## MYBBP1A MYB binding protein 1a, Sus scrofa

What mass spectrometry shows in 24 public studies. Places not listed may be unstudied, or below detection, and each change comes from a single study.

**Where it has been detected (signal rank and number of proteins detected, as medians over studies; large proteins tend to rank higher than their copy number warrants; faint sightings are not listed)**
* granulosa cells	rank 100 of 3700 (2 studies, 40 to 160)
* anterior pituitary cells	rank 280 of 6400 (1 study)
* pancreatic ductal organoids	rank 450 of 8300 (1 study)
* bladder urothelium	rank 120 of 490 (1 study)
* ileum	rank 360 of 3300 (1 study)
* small intestine submucosa	rank 260 of 1300 (1 study)
* peripheral blood mononuclear cells	rank 460 of 2800 (1 study)
* cecum	rank 570 of 3500 (1 study)
* proximal colon	rank 570 of 3500 (1 study)
* pancreas	rank 830 of 6500 (2 studies, 700 to 950)
* jejunum	rank 630 of 3500 (1 study)
* duodenum	rank 640 of 3500 (1 study)
* kidney	rank 740 of 3300 (1 study)
* distal colon	rank 750 of 3200 (1 study)
* lung	rank 1100 of 6100 (1 study)
* left atrium	rank 1000 of 5200 (1 study)
* stomach pylorus	rank 820 of 3000 (1 study)
* stomach fundus	rank 730 of 2400 (1 study)
* endometrium	rank 1100 of 5100 (1 study)
* airway leukocytes	rank 750 of 2400 (1 study)
* right ventricle	rank 1100 of 5000 (1 study)
* right atrium	rank 1200 of 5200 (1 study)
* left ventricle	rank 1200 of 5000 (1 study)
* liver	rank 1000 of 3700 (2 studies, 920 to 1100)
* vocal fold	rank 710 of 1600 (1 study)
* longissimus dorsi muscle	rank 1300 of 5100 (1 study)
* heart left ventricle	rank 1300 of 3500 (1 study)
* IPEC-J2 cells (Sus scrofa with Salmonella enterica)	rank 1100 of 2100 (1 study)
* lung upper lobe	rank 1500 of 2900 (1 study)
* lung lower lobe	rank 1600 of 3200 (1 study)
* IPEC-J2 cells	rank 1400 of 2000 (1 study)
* lung	rank 2100 of 4600 (1 study)
* cerebral cortex	rank 2200 of 4600 (1 study)
* caudate nucleus	rank 2500 of 5100 (1 study)
* skeletal muscle	rank 2000 of 3000 (1 study)

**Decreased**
* longissimus dorsi muscle of large-body Lijiang pigs | 6 months vs 0 months old, large-body Lijiang pigs | 1.6x (n=3)
* longissimus dorsi muscle of small-body Lijiang pigs | 6 months vs 0 months old, small-body Lijiang pigs | 1.5x (n=3)